Title: TG 18:0_34:0

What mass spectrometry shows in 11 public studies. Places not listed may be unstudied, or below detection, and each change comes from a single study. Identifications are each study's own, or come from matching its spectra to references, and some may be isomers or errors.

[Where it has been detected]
  blood plasma (Homo sapiens)	3 studies
  blood serum (Homo sapiens)	1 study
  umbilical cord blood plasma (Homo sapiens)	1 study
  MCF-7 cells (Homo sapiens)	1 study
  T-47D cells (Homo sapiens)	1 study
  A549 cells (Homo sapiens)	1 study
  bone marrow-derived macrophages (Mus musculus)	1 study
  liver (Mus musculus)	1 study
  white adipose tissue (Myotis lucifugus)	1 study

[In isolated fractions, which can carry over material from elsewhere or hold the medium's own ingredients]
  SH-SY5Y cells, endolysosomes (Homo sapiens)	1 study

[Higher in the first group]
  NRF2 Neh4,5 mutant vs luciferase construct, both with doxycycline — human A549 lung cancer cells with doxycycline-inducible NRF2 shRNA and rescue construct — 1.5x (n=4)
  acetylated LDL preload vs untreated — bone marrow-derived macrophages from male C57BL/6J mice — 6.2x (n=4)
  TLR2 ligand (48 h) vs untreated — bone marrow-derived macrophages from male C57BL/6J mice — 1.7x (n=4)
  TLR3 ligand (48 h) vs untreated — bone marrow-derived macrophages from male C57BL/6J mice — 14x (n=4)
  TLR4 ligand (48 h) vs untreated — bone marrow-derived macrophages from male C57BL/6J mice — 27x (n=4); this study has 3 more such comparisons
  TLR3 ligand (24 h) vs untreated — bone marrow-derived macrophages differentiated in culture from C57BL/6J mice — 1.7x (n=4)
  TLR4 ligand (24 h) vs untreated — bone marrow-derived macrophages differentiated in culture from C57BL/6J mice — 3.4x (n=4)
  TLR2 ligand (48 h) vs untreated — bone marrow-derived macrophages differentiated in culture from C57BL/6J mice — 1.9x (n=4)
  TLR3 ligand (48 h) vs untreated — bone marrow-derived macrophages differentiated in culture from C57BL/6J mice — 7.9x (n=4); this study has 3 more such comparisons
  TLR2 ligand (48 h) vs untreated, wild type — bone marrow-derived macrophages from C57BL/6J mice — 2.2x (n=4)
  TLR3 ligand (48 h) vs untreated, wild type — bone marrow-derived macrophages from C57BL/6J mice — 7.2x (n=3)
  TLR4 ligand (48 h) vs untreated, wild type — bone marrow-derived macrophages from C57BL/6J mice — 13x (n=4)
  TLR2 ligand (48 h) vs untreated, TRIF knockout — bone marrow-derived macrophages from C57BL/6J mice — 1.9x (n=4); this study has 2 more such comparisons
  TLR2 ligand (48 h) vs untreated — bone marrow-derived macrophages from C57BL/6J mice — 1.8x (n=4)
  TLR3 ligand (48 h) vs untreated — bone marrow-derived macrophages from C57BL/6J mice — 13x (n=4)
  TLR4 ligand (48 h) vs untreated — bone marrow-derived macrophages from C57BL/6J mice — 13x (n=4)
  TLR7 ligand (48 h) vs untreated — bone marrow-derived macrophages from C57BL/6J mice — 6.2x (n=4); this study has 2 more such comparisons
  interferon-beta vs untreated — bone marrow-derived macrophages from C57BL/6J mice, wild-type — 2x (n=4)
  TLR3 ligand vs untreated — bone marrow-derived macrophages from C57BL/6J mice, wild-type — 6.2x (n=4)
  TLR4 ligand vs untreated — bone marrow-derived macrophages from C57BL/6J mice, wild-type — 6.8x (n=4)
  TLR4 ligand plus interferon-gamma vs untreated — bone marrow-derived macrophages from C57BL/6J mice, wild-type — 7x (n=4)
  TLR4 ligand plus interferon-gamma vs untreated, in IFNAR knockout cells — bone marrow-derived macrophages from C57BL/6J mice, IFNAR knockout — 3.1x (n=4)
  chronic 10% CCl4 vs olive oil control — liver of adult male mice — 2.7x (n=6)
  giredestrant plus palbociclib (7 days) vs DMSO — human MCF-7 breast cancer cells — 2.2x (n=4)

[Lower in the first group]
  doxycycline vs no doxycycline, luciferase construct — human A549 lung cancer cells with doxycycline-inducible NRF2 shRNA and rescue construct — 1.8x (n=4)
  TLR9 ligand (48 h) vs no ligand, both preloaded with acetylated LDL — bone marrow-derived macrophages from male C57BL/6J mice — 1.7x (n=4)